# Cricetulus griseus Actin-related protein 2/3 complex subunit (Arpc1b)

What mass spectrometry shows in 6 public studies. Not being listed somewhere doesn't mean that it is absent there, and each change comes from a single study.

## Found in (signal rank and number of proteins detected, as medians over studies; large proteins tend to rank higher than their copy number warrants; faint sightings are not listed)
• CHO-K1GS cells	rank 680 of 4700 (1 study)
• CHO cells	rank 350 of 1100 (1 study)
• CHO-K1 cells	rank 650 of 3000 (5 studies, 170 to 840)

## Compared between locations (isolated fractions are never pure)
• Cricetulus griseus CHO-K1 cells; small extracellular vesicles vs soluble host cell protein, late death phase: quantified only in EV late death (n=2)